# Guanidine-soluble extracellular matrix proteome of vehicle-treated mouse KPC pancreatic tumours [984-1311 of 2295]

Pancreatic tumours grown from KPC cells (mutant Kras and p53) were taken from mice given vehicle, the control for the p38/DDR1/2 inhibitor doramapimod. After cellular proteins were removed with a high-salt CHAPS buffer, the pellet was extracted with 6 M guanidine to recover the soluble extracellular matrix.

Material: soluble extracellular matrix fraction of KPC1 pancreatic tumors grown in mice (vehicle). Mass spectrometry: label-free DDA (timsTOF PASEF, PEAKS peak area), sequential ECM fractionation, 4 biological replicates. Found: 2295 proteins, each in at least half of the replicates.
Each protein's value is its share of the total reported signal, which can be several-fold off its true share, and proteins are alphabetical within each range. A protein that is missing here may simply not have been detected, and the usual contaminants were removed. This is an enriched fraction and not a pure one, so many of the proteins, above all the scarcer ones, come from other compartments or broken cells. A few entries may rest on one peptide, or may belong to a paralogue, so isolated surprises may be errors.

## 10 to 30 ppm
Abcf1; annotated in: cytoplasm and nucleus
Abi1; annotated in: cytoplasm and nucleus
Acadm; annotated in: mitochondrion
Actr1a; annotated in: cytoplasm and cytoskeleton
Afg3l2; annotated in: mitochondrion
Agap3; annotated in: cytoplasm
Agfg1; annotated in: nucleus and cytoplasmic vesicle
Ahcyl2; annotated in: cytoplasm and microsome
Akap8l; annotated in: nucleus and pml body
Akr1a1; annotated in: cytoplasm and cytosol
Akr1b8; annotated in: cytoplasm
Alyref; annotated in: nucleus and cytoplasm
Ambp; annotated in: secreted and endoplasmic reticulum
Ankrd17; annotated in: cytoplasm and nucleus
Anp32e; annotated in: cytoplasm and nucleus
Anxa8
Ap2m1; annotated in: cell membrane and membrane
Ap3b1; annotated in: cytoplasmic vesicle and clathrin-coated vesicle membrane
Apoa4; annotated in: secreted
Apoo; annotated in: mitochondrion and endoplasmic reticulum
Arcn1; annotated in: cytoplasm and Golgi
Arfgap2; annotated in: cytoplasm and Golgi
Arfgap3; annotated in: cytoplasm and Golgi
Arhgdib; annotated in: cytoplasm and cytosol
Arpc3; annotated in: cytoplasm and cytoskeleton
Asph; annotated in: endoplasmic reticulum and sarcoplasmic reticulum membrane
Atp5mg; annotated in: mitochondrion
Atrx; annotated in: nucleus and chromosome
Atxn2; annotated in: cytoplasm
Atxn2l; annotated in: membrane and cytoplasm
B2m; annotated in: secreted
Baz1b; annotated in: nucleus
Bcas2; annotated in: nucleus and nucleolus
Bmp1; annotated in: Golgi and secreted
Brcc3; annotated in: nucleus and cytoplasm
Bsg; annotated in: cell membrane and photoreceptor inner segment
C1qbp; annotated in: mitochondrion and nucleus
Camk2g; annotated in: sarcoplasmic reticulum membrane
Cdc26; annotated in: nucleus
Cdc40; annotated in: nucleus
Cdc42; annotated in: cell membrane and midbody
Cdkn1b; annotated in: nucleus and cytoplasm
Celf1; annotated in: nucleus and cytoplasm
Chchd2; annotated in: nucleus and mitochondrion
Chmp5; annotated in: cytoplasm and cytosol
Cntn2; annotated in: cell membrane
Colgalt1; annotated in: endoplasmic reticulum
Cope; annotated in: cytoplasm and Golgi
Coro1b; annotated in: cytoplasm and cytoskeleton
Cox6a1; annotated in: mitochondrion
Cpne1; annotated in: nucleus and cytoplasm
Cpne3; annotated in: nucleus and cytoplasm
Cpsf2; annotated in: nucleus
Cryab; annotated in: cytoplasm and cytosol
Cstb; annotated in: cytoplasm
Cstf1; annotated in: nucleus
Ctcf; annotated in: nucleus and nucleoplasm
Ctdp1; annotated in: nucleus and cytoplasm
Ctnna2; annotated in: cell membrane and cytoplasm
Ctps1; annotated in: cytoplasm and cytosol
Cttnbp2nl; annotated in: cell projection and lamellipodium
Dbnl; annotated in: cytoplasm and cytoskeleton
Dcaf7; annotated in: cytoplasm and nucleus
Dcp1a; annotated in: cytoplasm and p-body
Ddi2; annotated in: cytoplasm and cytosol
Ddx27; annotated in: nucleus and nucleolus
Ddx39a; annotated in: nucleus and cytoplasm
Ddx39b; annotated in: nucleus and cytoplasm
Diaph1; annotated in: cell membrane and cell projection
Dld; annotated in: mitochondrion and nucleus
Dnajb6; annotated in: cytoplasm and perinuclear region
Dnajc2; annotated in: nucleus and cytoplasm
Dnm1l; annotated in: cytoplasm and cytosol
Dnttip2; annotated in: nucleus and nucleolus
Dock7; annotated in: cell projection and axon
Dus3l
Dync2h1; annotated in: cytoplasm and cytoskeleton
Ebna1bp2; annotated in: nucleus and nucleolus
Efhd2; annotated in: membrane raft
Ehd1; annotated in: recycling endosome membrane and early endosome membrane
Eif2s1; annotated in: cytoplasm and stress granule
Eif2s3x; annotated in: cytoplasm and cytosol
Elob; annotated in: nucleus
Eloc; annotated in: nucleus
Emc7; annotated in: endoplasmic reticulum
Emc8; annotated in: endoplasmic reticulum
En2; annotated in: nucleus
Epx; annotated in: cytoplasmic granule
Erc1; annotated in: cytoplasm and cytoskeleton
Esyt1; annotated in: endoplasmic reticulum and cell membrane
Etfb; annotated in: mitochondrion
Evpl; annotated in: cell junction and desmosome
F2
Fam98a
Fblim1; annotated in: cell junction and focal adhesion
Fosl1; annotated in: nucleus
Fosl2; annotated in: nucleus
Fyttd1; annotated in: nucleus and nucleoplasm
G3bp2; annotated in: cytoplasm and stress granule
Gart
Gatad2b; annotated in: nucleus and chromosome
Gcc1; annotated in: cytoplasm and Golgi
Gdi2; annotated in: cytoplasm and membrane
Gid8; annotated in: cytoplasm and nucleus
Gls; annotated in: mitochondrion and cytoplasm
Gmds
Gnb2; annotated in: cytoplasm and perinuclear region
Gnl3; annotated in: nucleus and nucleolus
Golga4; annotated in: cytoplasm and Golgi
Gpatch8
H2ac20; annotated in: nucleus and chromosome
Hadh; annotated in: mitochondrion and nucleus
Hadhb; annotated in: mitochondrion and endoplasmic reticulum
Hdac1; annotated in: nucleus
Hdac2; annotated in: nucleus and cytoplasm
Hgs; annotated in: cytoplasm and early endosome membrane
Hmga2; annotated in: nucleus
Hmgb2; annotated in: nucleus and chromosome
Hook3; annotated in: cytoplasm and cytoskeleton
Hp; annotated in: secreted
Hs1bp3
Hspa2; annotated in: cytoplasm and cytoskeleton
Hspe1; annotated in: mitochondrion
Idh3g; annotated in: mitochondrion
Ifit1; annotated in: cytoplasm
IG-G; annotated in: secreted
Igf2bp2; annotated in: nucleus and cytoplasm
Ighg2a; annotated in: cell membrane
Iqgap2
Irf2bpl; annotated in: nucleus
Itga3; annotated in: cell membrane and cell projection
Itga5; annotated in: cell membrane and cell junction
Itprid2; annotated in: cytoplasm
Jchain; annotated in: secreted
Junb; annotated in: nucleus
Kank2; annotated in: cytoplasm and mitochondrion
Kif23; annotated in: nucleus and cytoplasm
Kif2a; annotated in: cytoplasm and cytoskeleton
Klc1; annotated in: cell projection and growth cone
Lad1; annotated in: secreted and extracellular space
Lamp2; annotated in: lysosome and endosome membrane
Larp4; annotated in: cytoplasm and stress granule
Larp4b; annotated in: cytoplasm and cytosol
Lcp1; annotated in: cytoplasm and cytoskeleton
Ldhd; annotated in: mitochondrion
Leo1; annotated in: nucleus
Lgmn; annotated in: lysosome
Limd2; annotated in: cytoplasm and nucleus
Loxl1; annotated in: secreted and extracellular space
Luc7l
Maoa; annotated in: mitochondrion
Map7d1; annotated in: cytoplasm and cytoskeleton
Mat2a
Matn2; annotated in: secreted
Med4; annotated in: nucleus
Metap1; annotated in: cytoplasm
Mfap4; annotated in: secreted and extracellular space
Micu2; annotated in: mitochondrion
Mpp1; annotated in: cell membrane and cell projection
Mrpl24; annotated in: mitochondrion
Msh2; annotated in: nucleus and chromosome
Msi2; annotated in: cytoplasm
Mta3; annotated in: nucleus and cytoplasm
Mtarc2; annotated in: mitochondrion and peroxisome
Mtfr1l; annotated in: mitochondrion
Mug1; annotated in: secreted
Mvb12a; annotated in: cytoplasm and cytoskeleton
Mybbp1a; annotated in: nucleus and nucleolus
Myo18a; annotated in: Golgi and cytoplasm
Myzap; annotated in: cytoplasm and cytoskeleton
Nap1l1; annotated in: nucleus and cytoplasm
Nck2; annotated in: cytoplasm and endoplasmic reticulum
Nckap1; annotated in: cell membrane and cell projection
Ncor2; annotated in: nucleus
Ndrg1; annotated in: cytoplasm and cytosol
Ndufa10; annotated in: mitochondrion
Ndufa2; annotated in: mitochondrion
Ndufb7; annotated in: mitochondrion
Ndufs2; annotated in: mitochondrion
Ndufs4; annotated in: mitochondrion
Ndufv3; annotated in: mitochondrion
Nhp2; annotated in: nucleus and nucleolus
Nsa2; annotated in: nucleus and nucleolus
Nup88; annotated in: nucleus and nuclear pore complex
Nvl; annotated in: nucleus and nucleolus
Oat; annotated in: mitochondrion
Ociad2; annotated in: endosome and mitochondrion
Ogfr; annotated in: cytoplasm and nucleus
Orm1; annotated in: secreted
Pakap; annotated in: apical cell membrane
Palmd; annotated in: cytoplasm and cell projection
Pck2; annotated in: mitochondrion
Pcnt; annotated in: cytoplasm and cytoskeleton
Pcolce; annotated in: secreted
Pcyt1a; annotated in: cytoplasm and cytosol
Pdhx; annotated in: mitochondrion
Pdxdc1
Pfdn6
Phf5a; annotated in: nucleus
Picalm; annotated in: cell membrane and membrane
Plekha2; annotated in: cytoplasm and cell membrane
Plekho2
Plod1; annotated in: rough endoplasmic reticulum membrane
Plod3; annotated in: rough endoplasmic reticulum and endoplasmic reticulum
Pls3; annotated in: cytoplasm
Plxnb2; annotated in: cell membrane
Podxl; annotated in: apical cell membrane and cell projection
Poldip3; annotated in: nucleus and cytoplasm
Polr1c; annotated in: nucleus and cytoplasm
Ppa2; annotated in: mitochondrion
Ppil1; annotated in: nucleus
Ppp1ca; annotated in: cytoplasm and nucleus
Ppp1r12a; annotated in: cytoplasm and cytoskeleton
Ppp1r21; annotated in: early endosome
Ppp1r9b; annotated in: cytoplasm and cytoskeleton
Ppp2cb; annotated in: cytoplasm and nucleus
Ppp2r1a; annotated in: cytoplasm and nucleus
Prkaa1; annotated in: cytoplasm and nucleus
Prkar2a; annotated in: cytoplasm and cell membrane
Prkcsh; annotated in: endoplasmic reticulum
Prp4k; annotated in: nucleus and chromosome
Prpf4; annotated in: nucleus
Prpf6; annotated in: nucleus and nucleoplasm
Prrc1; annotated in: Golgi and cytoplasm
Psma7; annotated in: cytoplasm and nucleus
Psmd12
Psmd4
Psmd7
Psmd9
Ptbp3
Ptma; annotated in: nucleus
Pura; annotated in: nucleus
Purb; annotated in: nucleus
Pxn; annotated in: cytoplasm and cytoskeleton
Pygb
Qars1; annotated in: cytoplasm and cytosol
Qki; annotated in: cytoplasm and nucleus
Rab14; annotated in: recycling endosome and early endosome membrane
Rab1a; annotated in: Golgi and endoplasmic reticulum
Rab7a; annotated in: cytoplasmic vesicle and phagosome membrane
Rad23b; annotated in: nucleus and cytoplasm
Rbbp4; annotated in: nucleus and chromosome
Rbm12; annotated in: nucleus
Rbm17; annotated in: nucleus
Rbm42; annotated in: nucleus and cytoplasm
Rbm8a; annotated in: nucleus and cytoplasm
Rcn1; annotated in: endoplasmic reticulum
Rcor1; annotated in: nucleus
Rnf20; annotated in: nucleus
Rnf40; annotated in: nucleus
Rock1; annotated in: cytoplasm and cytoskeleton
Rpl22; annotated in: cytoplasm
Rpl31; annotated in: cytoplasm
Rpl35; annotated in: cytoplasm
Rpl39; annotated in: cytoplasm
Rplp1
Rps15; annotated in: cytoplasm
Rps19; annotated in: cytoplasm and nucleus
Rps29; annotated in: cytoplasm and cytosol
Runx1; annotated in: nucleus
Scrib; annotated in: cell membrane and cell junction
Scyl1; annotated in: cytoplasm and cytoskeleton
Sf3b1; annotated in: nucleus
Sf3b4; annotated in: nucleus
Sf3b6; annotated in: nucleus
Sfxn1; annotated in: mitochondrion
Sh3glb2; annotated in: cytoplasm
Shc1; annotated in: cytoplasm and cell junction
Skp1
Slc25a11; annotated in: mitochondrion
Smarca4; annotated in: nucleus
Smarcc1; annotated in: nucleus and cytoplasm
Smc4; annotated in: nucleus and cytoplasm
Smn1; annotated in: nucleus and gem
Smtn; annotated in: cytoplasm and cytoskeleton
Snapin; annotated in: membrane and cytoplasm
Snx4; annotated in: early endosome and early endosome membrane
Snx5; annotated in: endosome and early endosome
Snx9; annotated in: cytoplasmic vesicle membrane and cell membrane
Spag9; annotated in: cytoplasm and perinuclear region
Spp1; annotated in: secreted
Sqor; annotated in: mitochondrion
Sqstm1; annotated in: cytoplasmic vesicle and autophagosome
Srek1; annotated in: nucleus
Srp68; annotated in: cytoplasm and nucleus
Srpx2; annotated in: secreted and cytoplasm
Srsf9; annotated in: nucleus
Ssr4; annotated in: endoplasmic reticulum
Stam; annotated in: cytoplasm and early endosome membrane
Stk3; annotated in: cytoplasm and nucleus
Sugt1; annotated in: cytoplasm and nucleus
Sun1; annotated in: nucleus and cytoplasmic vesicle
Sun2; annotated in: nucleus and endosome membrane
Surf4; annotated in: endoplasmic reticulum and Golgi
Syk; annotated in: cell membrane and cytoplasm
Tac4; annotated in: secreted
Tax1bp1; annotated in: cytoplasm and mitochondrion
Tbl1x; annotated in: nucleus
Tgfb1i1; annotated in: cell junction and focal adhesion
Timm9; annotated in: mitochondrion
Timp3; annotated in: secreted and extracellular space
Tln2; annotated in: cytoplasm and cell junction
Tmf1; annotated in: cytoplasm and nucleus
Tmod3; annotated in: cytoplasm and cytoskeleton
Tollip; annotated in: cytoplasm and endosome
Tpm1; annotated in: cytoplasm and cytoskeleton
Trim47; annotated in: cytoplasm and nucleus
Uap1l1
Ube2l3; annotated in: nucleus and cytoplasm
Ube2v1; annotated in: nucleus
Ubqln2; annotated in: cytoplasm and nucleus
Ubtf; annotated in: nucleus and nucleolus
Uso1; annotated in: cytoplasm and cytosol
Utp11; annotated in: nucleus and nucleolus
Vil1; annotated in: cytoplasm and cytoskeleton
Vill
Vps37c; annotated in: late endosome membrane
Wdr26; annotated in: cytoplasm and nucleus
Wdr5; annotated in: nucleus
Wtap; annotated in: nucleus and nucleoplasm
Yap1; annotated in: cytoplasm and nucleus
Yme1l1; annotated in: mitochondrion
Zc3h11a; annotated in: nucleus
Zc3h14; annotated in: nucleus
Zc3hc1; annotated in: nucleus
Zcchc8; annotated in: nucleus and nucleoplasm
Znf207; annotated in: nucleus and chromosome
Znf638; annotated in: nucleus